## Felis catus Large ribosomal subunit protein uL23 (RPL23A)

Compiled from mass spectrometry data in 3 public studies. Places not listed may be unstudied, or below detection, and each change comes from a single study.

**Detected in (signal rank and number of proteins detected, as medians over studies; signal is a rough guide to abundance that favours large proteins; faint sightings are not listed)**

oocytes	#320 of 3200 (1 study)
blood serum	#470 of 1600 (1 study)
connective tissue	#540 of 1800 (1 study)
skeletal muscle	#660 of 2100 (1 study)